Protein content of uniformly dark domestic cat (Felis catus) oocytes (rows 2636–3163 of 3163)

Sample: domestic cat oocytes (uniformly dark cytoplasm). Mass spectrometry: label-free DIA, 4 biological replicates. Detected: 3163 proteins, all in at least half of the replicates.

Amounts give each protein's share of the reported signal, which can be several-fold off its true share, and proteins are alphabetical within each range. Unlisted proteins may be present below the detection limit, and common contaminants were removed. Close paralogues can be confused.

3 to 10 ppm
gene name	description
A0A5F5XMX0	Chaperonin containing TCP1 subunit 6A
AAK1	AP2-associated protein kinase 1
ABHD6	Monoacylglycerol lipase ABHD6
ABL2	Tyrosine-protein kinase
ACTR10	Actin-related protein 10
AK3	GTP:AMP phosphotransferase AK3, mitochondrial
AKAP9	A-kinase anchoring protein 9
ALS2	Alsin
AMPD2	AMP deaminase
AP3B1	AP-3 complex subunit beta
APIP	Methylthioribulose-1-phosphate dehydratase
ARFGEF1	ADP ribosylation factor guanine nucleotide exchange factor 1
ARFGEF2	ADP ribosylation factor guanine nucleotide exchange factor 2
ARSB	Arylsulfatase B
ASH2L	Set1/Ash2 histone methyltransferase complex subunit ASH2
ATP11C	Phospholipid-transporting ATPase
ATP6V1D	V-type proton ATPase subunit D
ATRN	Attractin
ATXN2L	Ataxin 2 like
B3GNT3	Hexosyltransferase
BPNT2	Golgi-resident adenosine 3',5'-bisphosphate 3'-phosphatase
BRCC3	Lys-63-specific deubiquitinase
BTBD10	BTB domain containing 10
CAVIN1	Caveolae associated protein 1
CCDC134	Coiled-coil domain containing 134
CD2AP	CD2-associated protein
CD2BP2	CD2 antigen cytoplasmic tail-binding protein 2
CDC5L	Cell division cycle 5-like protein
CHMP7	Charged multivesicular body protein 7
CLASP2	CLIP-associating protein 1
CLPTM1L	Lipid scramblase CLPTM1L
CLUH	Clustered mitochondria protein homolog
CNOT10	CCR4-NOT transcription complex subunit 10
COL18A1	Collagen type XVIII alpha 1 chain
CPD	Carboxypeptidase D
CPSF1	Cleavage and polyadenylation specificity factor subunit 1
CROT	Peroxisomal carnitine O-octanoyltransferase
CSTF1	Cleavage stimulation factor subunit 1
CTC1	CST complex subunit CTC1
DDHD1	DDHD domain containing 1
DDX20	Probable ATP-dependent RNA helicase DDX20
DHPS	Deoxyhypusine synthase
DYNC2H1	Cytoplasmic dynein 2 heavy chain 1
ECHDC1	Ethylmalonyl-CoA decarboxylase
ECHDC2	3-hydroxyisobutyryl-CoA hydrolase
EIF4G3	Eukaryotic translation initiation factor 4 gamma 3
ENOSF1	Mitochondrial enolase superfamily member 1
EPB41	Protein 4.1
EPB41L3	Protein 4.1
F13A1	Coagulation factor XIII A chain
FAM177A1	Family with sequence similarity 177 member A1
FKBP11	peptidylprolyl isomerase
FOXO1	Forkhead box protein O1
GBF1	Golgi-specific brefeldin A-resistance guanine nucleotide exchange factor 1
GGA3	Golgi associated, gamma adaptin ear containing, ARF binding protein 3
GGT1	Glutathione hydrolase
GLYCTK	Glycerate kinase
GNPDA1	Glucosamine-6-phosphate isomerase
GOLGA3	Golgin A3
GRAMD1A	GRAM domain containing 1A
GRB14	Growth factor receptor-bound protein 14
HDAC6	Protein deacetylase HDAC6
HDGFL3	HDGF like 3
HNRNPH2	Heteroous nuclear ribonucleoprotein H2
HS2ST1	Heparan sulfate 2-O-sulfotransferase 1
HSD3B1	3 beta-hydroxysteroid dehydrogenase/Delta 5-->4-isomerase
HYKK	Hydroxylysine kinase
IK	IK cytokine
ITCH	E3 ubiquitin-protein ligase
KCNH3	Potassium voltage-gated channel subfamily H member 3
KIAA2013	
KIF4A	Kinesin family member 4A
KLRG2	Killer cell lectin like receptor G2
LACTB2	Endoribonuclease LACTB2
LAS1L	LAS1 like ribosome biosis factor
LXN	Latexin
MAN2A1	Alpha-mannosidase
MAP2K2	Dual specificity mitogen-activated protein kinase kinase 2
MDN1	Midasin
MON2	Protein MON2 homolog
MRPL41	Mitochondrial ribosomal protein L41
MRPS22	Mitochondrial ribosomal protein S22
MRPS28	Mitochondrial ribosomal protein S28
MRTO4	Ribosome assembly factor mrt4
MTIF2	Translation initiation factor IF-2, mitochondrial
MVD	Diphosphomevalonate decarboxylase
MYEF2	Myelin expression factor 2
MYO10	Unconventional myosin-X
MZT2B	Mitotic spindle organizing protein 2B
NAA15	N-alpha-acetyltransferase 15, NatA auxiliary subunit
NAAA	N-acylethanolamine-hydrolyzing acid amidase
NCAM1	Neural cell adhesion molecule 1
NECTIN2	Nectin cell adhesion molecule 2
NMNAT1	Nicotinamide-nucleotide adenylyltransferase
NOL9	Polynucleotide 5'-hydroxyl-kinase NOL9
NPRL3	GATOR complex protein NPRL3
NSUN2	tRNA (cytosine(34)-C(5))-methyltransferase
NUDT6	Nucleoside diphosphate-linked moiety X motif 6
NUP133	Nuclear pore complex protein Nup133
NUP205	Nucleoporin 205
NUP210	Nucleoporin 210
NUP43	Nucleoporin 43
OARD1	ADP-ribose glycohydrolase OARD1
OCRL	Inositol polyphosphate 5-phosphatase OCRL
OFD1	OFD1 centriole and centriolar satellite protein
PCK2	Phosphoenolpyruvate carboxykinase
PCM1	Pericentriolar material 1
PDE4DIP	Phosphodiesterase 4D interacting protein
PDK1	Protein-serine/threonine kinase
PIGK	GPI-anchor transamidase
PIK3R4	Phosphoinositide 3-kinase regulatory subunit 4
PKP1	Plakophilin-1
PLEKHA7	Pleckstrin homology domain-containing family A member 7
POLR2A	DNA-directed RNA polymerase subunit
POLR2L	DNA-directed RNA polymerases I, II, and III subunit RPABC5
PPP1R8	Nuclear inhibitor of protein phosphatase 1
PRKAA2	5'-AMP-activated protein kinase catalytic subunit alpha-2
PRP4K	Serine/threonine-protein kinase PRP4 homolog
PRPF4	U4/U6 small nuclear ribonucleoprotein Prp4
PRUNE1	Exopolyphosphatase PRUNE1
PTGR3	15-oxoprostaglandin 13-reductase
PTPN1	Tyrosine-protein phosphatase non-receptor type
QPCTL	glutaminyl-peptide cyclotransferase
RBPMS	RNA binding protein, mRNA processing factor
RGN	Regucalcin
RPAP3	RNA polymerase II-associated protein 3
RPIA	ribose-5-phosphate isomerase
SCFD2	Sec1 family domain containing 2
SCYL1	N-terminal kinase-like protein
SDSL	L-serine deaminase
SEC16A	Protein transport protein sec16
SEC24D	SEC24 homolog D, COPII coat complex component
SESTD1	SEC14 domain and spectrin repeat-containing protein 1
SFN	Stratifin
SH3GLB2	Endophilin-B2
SLC26A11	Sodium-independent sulfate anion transporter
SLC9A1	Sodium/hydrogen exchanger
SMARCA5	SWI/SNF related, matrix associated, actin dependent regulator of chromatin, subfamily a, member 5
SMARCE1	SWI/SNF-related matrix-associated actin-dependent regulator of chromatin subfamily E member 1
SPINT2	Kunitz-type protease inhibitor 2
SPTB	Spectrin beta chain
SRRM1	Serine/arginine repetitive matrix protein 1
STK3	Serine/threonine-protein kinase 3
STX10	Syntaxin 10
STX16	Syntaxin-16
STXBP1	Syntaxin-binding protein 1
SUPT16H	FACT complex subunit
SYMPK	Symplekin
TBC1D1	TBC1 domain family member 1
TBC1D8B	TBC1 domain family member 8B
TBCEL	Tubulin-specific chaperone cofactor E-like protein
TCN2	Transcobalamin-2
TFCP2	Transcription factor CP2
THTPA	Thiamine-triphosphatase
TIGAR	Fructose-2,6-bisphosphatase TIGAR
TMEM223	Transmembrane protein 223
TOM1L1	Target of myb1 like 1 membrane trafficking protein
TOP2B	DNA topoisomerase 2
TUBGCP2	Gamma-tubulin complex component
UAP1L1	UDP-N-acetylglucosamine pyrophosphorylase 1 like 1
UBA3	NEDD8-activating enzyme E1 catalytic subunit
UBTF	Nucleolar transcription factor 1
UNC45A	Protein unc-45 homolog A
USP10	Ubiquitin carboxyl-terminal hydrolase
USP33	Ubiquitin carboxyl-terminal hydrolase
USP35	Ubiquitin specific peptidase 35
USP4	Ubiquitin carboxyl-terminal hydrolase
VPS26B	VPS26, retromer complex component B
WASHC5	WASH complex subunit 5
WASL	Actin nucleation-promoting factor WASL
WDR44	WD repeat-containing protein 44
WDR82	WD repeat-containing protein 82
WTAP	Pre-mRNA-splicing regulator WTAP
XRCC1	DNA repair protein XRCC1
YME1L1	ATP-dependent zinc metalloprotease YME1L1
ZFYVE26	Zinc finger FYVE domain-containing protein 26

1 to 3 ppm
gene name	protein
A0A337S804	Ig-like domain-containing protein
A0A5F5XK47	AHNAK nucleoprotein 2
A0A5F5XRV8	Nucleoporin Nup159/Nup146 N-terminal domain-containing protein
ABCC10	ATP-binding cassette sub-family C member 10
ACACB	Acetyl-CoA carboxylase 1
ACOT8	Acyl-coenzyme A thioesterase 8
ADAM10	Disintegrin and metalloproteinase domain-containing protein 10
ADI1	Acireductone dioxygenase
ADO	2-aminoethanethiol dioxygenase
AGL	Glycogen debranching enzyme
AGPAT3	1-acylglycerol-3-phosphate O-acyltransferase 3
AKIRIN2	Akirin-2
AKR1D1	Aldo-keto reductase family 1 member D1
APAF1	Apoptotic peptidase activating factor 1
AREL1	Apoptosis-resistant E3 ubiquitin protein ligase 1
ARHGEF28	Rho guanine nucleotide exchange factor 28
ASF1A	Anti-silencing function 1A histone chaperone
ATE1	arginyltransferase
ATG5	Autophagy protein 5
ATP11B	Phospholipid-transporting ATPase
ATP8A2	Phospholipid-transporting ATPase
BCAP31	B cell receptor associated protein 31
BCL2L13	BCL2 like 13
BCL7C	BAF chromatin remodeling complex subunit BCL7C
CADM1	Cell adhesion molecule 1
CAMSAP3	Calmodulin regulated spectrin associated protein family member 3
CAPN2	Calpain-2 catalytic subunit
CCNB2	Cyclin B2
CDH17	Cadherin-17
CES2	Carboxylic ester hydrolase
CFDP1	Craniofacial development protein 1
CGNL1	Cingulin like 1
CLCN5	Chloride channel protein
CLCN7	Chloride channel protein
CLIP1	CAP-Gly domain containing linker protein 1
COG6	Conserved oligomeric Golgi complex subunit 6
COMMD10	COMM domain containing 10
COPG2	Coatomer subunit gamma
CORO1A	Coronin
COX4I2	Cytochrome c oxidase subunit 4
CSK	Tyrosine-protein kinase
CTNNBL1	Beta-catenin-like protein 1
CUL9	Cullin 9
CYP2S1	Cytochrome P450
CYP4V2	Cytochrome P450 4V2
DCAF7	DDB1- and CUL4-associated factor 7
DCLK2	Serine/threonine-protein kinase DCLK2
DCUN1D1	DCN1-like protein
DECR2	Peroxisomal 2,4-dienoyl-CoA reductase [(3E)-enoyl-CoA-producing]
DEGS1	Sphingolipid delta(4)-desaturase DES1
DENND11	DENN domain-containing protein 11
DGKA	Diacylglycerol kinase
DNAJB9	DnaJ homolog subfamily B member 9
DNAJC5	DnaJ homolog subfamily C member 5
DOCK6	Dedicator of cytokinesis 6
DRG1	Developmentally-regulated GTP-binding protein 1
DTD2	D-aminoacyl-tRNA deacylase 2
DUSP3	Dual specificity protein phosphatase
ECE1	Endothelin-converting enzyme 1
ECHDC3	Enoyl-CoA hydratase domain-containing protein 3, mitochondrial
ECM1	Extracellular matrix protein 1
EFR3A	Protein EFR3 homolog A
EIF2B3	Translation initiation factor eIF2B subunit gamma
ELAPOR2	Endosome-lysosome associated apoptosis and autophagy regulator family member 2
ELP3	Elongator complex protein 3
ENG	Endoglin
ENOPH1	Enolase-phosphatase E1
ESYT2	Extended synaptotagmin-2
EXOC3	Exocyst complex component 3
EXOC4	Exocyst complex component Sec8
EXOC7	Exocyst complex component 7
EXOSC9	Exosome component 9
FAM120A	Family with sequence similarity 120 member A
FAM185A	Family with sequence similarity 185 member A
FAM219A	Family with sequence similarity 219 member A
FAM98C	Family with sequence similarity 98 member C
FARP1	FERM, ARHGEF and pleckstrin domain-containing protein 1
FBXO38	F-box protein 38
FEN1	Flap endonuclease 1
FKBP6	peptidylprolyl isomerase
FNDC3B	Fibronectin type III domain-containing protein 3B
FOXL2	Forkhead box protein L2
GBA1	Glucosylceramidase
GCA	Grancalcin
GID8	GID complex subunit 8 homolog
GLB1L	Galactosidase beta 1 like
GMDS	GDP-mannose 4,6 dehydratase
GPAM	Glycerol-3-phosphate acyltransferase 1, mitochondrial
GPCPD1	Glycerophosphocholine phosphodiesterase GPCPD1
GPX8	Glutathione peroxidase
HAL	Histidine ammonia-lyase
HCFC1	Host cell factor 1
HSD17B7	3-keto-steroid reductase/17-beta-hydroxysteroid dehydrogenase 7
IKBIP	IKBKB interacting protein
INPP1	Inositol polyphosphate 1-phosphatase
INTS13	Integrator complex subunit 13
IPO4	Importin 4
ITGB5	Integrin beta
ITPRID2	ITPR interacting domain containing 2
IWS1	Protein IWS1 homolog
JAK1	Tyrosine-protein kinase
KIF18B	Kinesin-like protein
KIF1B	plus-end-directed kinesin ATPase
KPNA3	Importin subunit alpha
LAD1	Ladinin-1
LARP4B	La ribonucleoprotein 4B
LDLRAP1	Low density lipoprotein receptor adapter protein 1
LHPP	Phospholysine phosphohistidine inorganic pyrophosphate phosphatase
LIAS	Lipoyl synthase, mitochondrial
LIG3	DNA ligase
LIN7C	Protein lin-7 homolog
LOC101088734	Ig-like domain-containing protein
LOC101099697	Spermatid perinuclear RNA-binding protein
LONP2	Lon protease homolog 2, peroxisomal
LRCH4	Leucine-rich repeat and calponin homology domain-containing protein 4
LSR	Lipolysis stimulated lipoprotein receptor
LTBP3	Latent-transforming growth factor beta-binding protein 3
LYPLAL1	Lysophospholipase-like protein 1
MAMDC2	MAM domain-containing protein 2
MAP4K4	non-specific serine/threonine protein kinase
MARK2	Serine/threonine-protein kinase MARK2
MCRIP1	MAPK regulated corepressor interacting protein 1
MECP2	Methyl-CpG-binding protein 2
MEMO1	Protein MEMO1
MIA2	MIA SH3 domain ER export factor 2
MIS18A	Protein Mis18-alpha
MISP3	MISP family member 3
MMS19	MMS19 nucleotide excision repair protein
MOCS3	Adenylyltransferase and sulfurtransferase MOCS3
MPO	Myeloperoxidase
MRE11	Double-strand break repair protein
MRPL17	Large ribosomal subunit protein bL17m
MRPS23	Mitochondrial ribosomal protein S23
MRPS34	Mitochondrial ribosomal protein S34
MTA1	Metastasis associated 1
MTA2	Metastasis associated 1 family member 2
MTOR	Serine/threonine-protein kinase mTOR
MTREX	Exosome RNA helicase MTR4
MTX1	Metaxin-1
MYCBP2	E3 ubiquitin-protein ligase MYCBP2
MYLK	Myosin light chain kinase
NADSYN1	Glutamine-dependent NAD(+) synthetase
NDEL1	Nuclear distribution protein nudE-like 1
NF1	Neurofibromin
NME6	NME/NM23 nucleoside diphosphate kinase 6
NPEPL1	Probable aminopeptidase NPEPL1
NPLOC4	Nuclear protein localization protein 4 homolog
NRDC	Nardilysin
NTM	Neurotrimin
NUDT10	diphosphoinositol-polyphosphate diphosphatase
NUP107	Nuclear pore complex protein
OAF	Out at first protein homolog
OSBPL8	Oxysterol-binding protein
OTUD4	OTU domain-containing protein 4
PAK1	non-specific serine/threonine protein kinase
PARD3	Partitioning defective 3 homolog
PDCD11	Protein RRP5 homolog
PDE3A	Phosphodiesterase
PDLIM5	PDZ and LIM domain 5
PDS5B	PDS5 cohesin associated factor B
PGGHG	Protein-glucosylgalactosylhydroxylysine glucosidase
PHGDH	D-3-phosphoglycerate dehydrogenase
PHKA2	Phosphorylase b kinase regulatory subunit
PHKB	Phosphorylase b kinase regulatory subunit
PHLDB1	Pleckstrin homology-like domain family B member 1
PI4KA	Phosphatidylinositol 4-kinase alpha
PIGR	Polymeric immunoglobulin receptor
PIWIL1	Piwi-like protein 1
PNPLA8	Calcium-independent phospholipase A2-gamma
POLD1	DNA polymerase
POLR2B	DNA-directed RNA polymerase subunit beta
PPFIBP1	PPFIA binding protein 1
PPIG	peptidylprolyl isomerase
PPIL4	Peptidyl-prolyl cis-trans isomerase
PPM1J	Protein phosphatase, Mg2+/Mn2+ dependent 1J
PPP1R12A	Protein phosphatase 1 regulatory subunit
PPP3CB	Serine/threonine-protein phosphatase
PPP4C	Serine/threonine-protein phosphatase
PRC1	Protein regulator of cytokinesis 1
PRKACB	cAMP-dependent protein kinase catalytic subunit beta
PRKCB	Protein kinase C
PRKDC	DNA-dependent protein kinase catalytic subunit
PRPF31	U4/U6 small nuclear ribonucleoprotein Prp31
PRR14	Proline rich 14
PSME3IP1	Proteasome activator subunit 3 interacting protein 1
PTCD3	Small ribosomal subunit protein mS39
PUS1	Pseudouridylate synthase 1 homolog
PYM1	PYM homolog 1, exon junction complex associated factor
RAB13	Ras-related protein Rab-13
RACGAP1	Rac GTPase-activating protein 1
RASA1	Ras GTPase-activating protein 1
RBM10	RNA-binding protein 10
RBM45	RNA-binding protein 45
RFC3	Replication factor C subunit 3
RIC8A	Synembryn
RIOX1	Bifunctional lysine-specific demethylase and histidyl-hydroxylase
RIPK2	Receptor-interacting serine/threonine-protein kinase 2
RNF181	E3 ubiquitin-protein ligase RNF181
RNMT	mRNA (guanine-N(7))-methyltransferase
ROMO1	Reactive oxygen species modulator 1
RRAS2	RAS related 2
RTF1	RNA polymerase-associated protein RTF1 homolog
SARDH	Sarcosine dehydrogenase, mitochondrial
SART1	Spliceosome associated factor 1, recruiter of U4/U6.U5 tri-snRNP
SCAF8	SR-related CTD associated factor 8
SCRN1	Secernin 1
SEC24A	SEC24 homolog A, COPII coat complex component
SEPTIN10	Septin
SHCBP1	SHC SH2 domain-binding protein 1
SHTN1	Shootin-1
SIN3A	Paired amphipathic helix protein Sin3a
SMARCB1	SWI/SNF-related matrix-associated actin-dependent regulator of chromatin subfamily B member 1
SNAP47	Synaptosomal-associated protein 47
SNAPIN	Biogenesis of lysosome-related organelles complex 1 subunit 7
SNTB1	Beta-1-syntrophin
SNW1	SNW domain-containing protein 1
SNX27	Sorting nexin-27
SNX30	Sorting nexin-30
SORBS1	Sorbin and SH3 domain containing 1
SPECC1L	Cytospin-A
SREK1	Splicing regulatory glutamine/lysine-rich protein 1
SRSF4	Serine and arginine rich splicing factor 4
STAG1	Cohesin subunit SA
STBD1	Starch-binding domain-containing protein 1
STEAP3	STEAP3 metalloreductase
STK35	Serine/threonine-protein kinase 35
STOML1	Stomatin-like protein 1
STRN	Striatin
SVIL	Supervillin
SYTL2	Synaptotagmin-like protein 2
TBRG4	FAST kinase domain-containing protein 4
TCOF1	Treacle ribosome biogenesis factor 1
TENM4	Teneurin-4
TEP1	Telomerase associated protein 1
TEX264	Testis expressed 264, ER-phagy receptor
TMOD1	Tropomodulin 1
TP53RK	non-specific serine/threonine protein kinase
TRAF2	TNF receptor-associated factor
TRAPPC6A	Trafficking protein particle complex subunit 6A
TTC38	Tetratricopeptide repeat protein 38
TUBA8	Tubulin alpha chain
TWF1	Twinfilin-1
U2SURP	U2 snRNP associated SURP domain containing
UBE3A	Ubiquitin-protein ligase E3A
UBQLN4	Ubiquilin-4
UBR7	Putative E3 ubiquitin-protein ligase UBR7
UGDH	UDP-glucose 6-dehydrogenase
USP19	Ubiquitin carboxyl-terminal hydrolase 19
UTRN	Dystrophin
VASN	Vasorin
VNN1	Vanin 1
VPS18	VPS18 core subunit of CORVET and HOPS complexes
VPS35L	VPS35 endosomal protein-sorting factor-like
VWA5A	von Willebrand factor A domain containing 5A
WARS2	tryptophan--tRNA ligase
WBP11	WW domain binding protein 11
WDR37	WD repeat-containing protein 37
WDR48	WD repeat-containing protein 48
ZNF638	Zinc finger protein 638
ZNG1	CobW C-terminal domain-containing protein
ZPR1	Zinc finger protein ZPR1
ZYX	Zyxin

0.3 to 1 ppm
symbol	protein name
ACBD5	Acyl-CoA-binding domain-containing protein 5
ACY1	N-acyl-aliphatic-L-amino acid amidohydrolase
ADD1	Alpha-adducin
AMBRA1	Activating molecule in BECN1-regulated autophagy protein 1
ANKRD17	Ankyrin repeat domain-containing protein 17
ATXN10	Ataxin-10
B3GNT2	Hexosyltransferase
B4GALT4	Beta-1,4-galactosyltransferase
BCCIP	BRCA2 and CDKN1A-interacting protein
BRAP	BRCA1-associated protein
BTD	Biotinidase
BUD13	BUD13 homolog
C1GALT1	Glycoprotein-N-acetylgalactosamine 3-beta-galactosyltransferase 1
CDC73	Cell division cycle 73
CGGBP1	CGG triplet repeat binding protein 1
CHMP2A	Charged multivesicular body protein 2A
CKMT1B	Creatine kinase U-type, mitochondrial
CRYZL1	Quinone oxidoreductase-like protein 1
CUL2	Cullin 2
DES	Desmin
ELP1	Elongator complex protein 1
ENDOG	Endonuclease
FTO	Alpha-ketoglutarate-dependent dioxygenase FTO
GCC2	GRIP and coiled-coil domain containing 2
GNL3	Guanine nucleotide-binding protein-like 3
GPAT2	Glycerol-3-phosphate acyltransferase 2, mitochondrial
GPLD1	Phosphatidylinositol-glycan-specific phospholipase D
HAPLN3	Hyaluronan and proteoglycan link protein 3
HENMT1	Small RNA 2'-O-methyltransferase
HSPA14	Heat shock 70 kDa protein 14
HYPK	Huntingtin interacting protein K
KLHL41	Kelch-like protein 41
LARP1B	La ribonucleoprotein 1B
LOC101084936	Platelet-derived growth factor receptor-like protein
LOC101092296	
LOC101093429	PrdX deacylase domain-containing protein 1
LPCAT1	Lysophosphatidylcholine acyltransferase 1
LPP	LIM domain containing preferred translocation partner in lipoma
LTN1	E3 ubiquitin-protein ligase listerin
MAP1A	Microtubule associated protein 1A
MARK3	MAP/microtubule affinity-regulating kinase 3
MATN3	Matrilin-3
MED29	Mediator of RNA polymerase II transcription subunit 29
METTL13	eEF1A lysine and N-terminal methyltransferase
MMP19	Matrix metalloproteinase-19
MRPS9	Small ribosomal subunit protein uS9m
MTDH	Metadherin
MTMR6	Myotubularin related protein 6
MYO19	Unconventional myosin-XIX
NBN	Nibrin
NCOA4	Nuclear receptor coactivator 4
NUCKS1	Nuclear casein kinase and cyclin dependent kinase substrate 1
PARVA	Parvin alpha
PEG10	Paternally expressed 10
PHC2	Polyhomeotic homolog 2
PKN1	Serine/threonine-protein kinase N1
PLEKHA2	Pleckstrin homology domain containing A2
PLOD2	Procollagen-lysine,2-oxoglutarate 5-dioxygenase 2
PML	Protein PML
PPP1R21	Protein phosphatase 1 regulatory subunit 21
PROC	Vitamin K-dependent protein C
PRRC2A	Proline rich coiled-coil 2A
RO60	RNA-binding protein RO60
SGF29	SAGA-associated factor 29
SLC1A4	Amino acid transporter
SNX7	Sorting nexin 7
SUPT6H	Transcription elongation factor spt6
TBL2	Transducin beta like 2
TERF2IP	Telomeric repeat-binding factor 2-interacting protein 1
THOC6	WD repeat-containing protein 58
TMLHE	Trimethyllysine dioxygenase, mitochondrial
TRIM37	Protein FAM33A
TUBGCP3	Tubulin gamma complex component 3
UBA7	Ubiquitin like modifier activating enzyme 7
ULK1	Serine/threonine-protein kinase
UNC13B	Unc-13 homolog B
VRTN	Vertnin
YES1	Tyrosine-protein kinase
ZC3H15	Zinc finger CCCH domain-containing protein 15

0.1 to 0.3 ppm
gene name	description
ADGB	Ras-related protein Rab
AFDN	Afadin
ARRB1	Beta-arrestin-1
BUD23	18S rRNA (guanine-N(7))-methyltransferase
CUX1	Protein CASP
MIPEP	Mitochondrial intermediate peptidase
NUP188	Nucleoporin NUP188
RBFOX2	RNA binding protein fox-1 homolog 2
VPS33B	Vacuolar protein sorting-associated protein 33B
WDR26	WD repeat-containing protein 26

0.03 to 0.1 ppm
gene	name
KIF14	Kinesin family member 14